Title: Plasmodium falciparum PF3D7_1140100 V-type proton ATPase subunit F

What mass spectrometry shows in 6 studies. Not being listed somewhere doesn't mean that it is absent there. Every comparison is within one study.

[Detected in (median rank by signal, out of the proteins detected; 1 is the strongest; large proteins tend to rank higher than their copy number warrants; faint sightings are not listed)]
* stage V gametocytes [#170 of 2300 (1 study)]
* asexual blood stage (Plasmodium falciparum with Homo sapiens) [#530 of 5900 (1 study)]
* cultured cells [#550 of 3800 (2 studies, 350 to 760)]
* cultured cells (Plasmodium falciparum with Homo sapiens) [#750 of 2500 (1 study)]
* gametocytes [#1300 of 4300 (1 study)]

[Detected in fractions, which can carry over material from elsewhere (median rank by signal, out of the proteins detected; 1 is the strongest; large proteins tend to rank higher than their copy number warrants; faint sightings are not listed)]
* gametocytes, 25-35% sucrose fraction [#130 of 1600 (1 study)]
* gametocytes, 45-60% sucrose fraction [#240 of 1700 (1 study)]
* gametocytes, 35-45% sucrose fraction [#330 of 1700 (1 study)]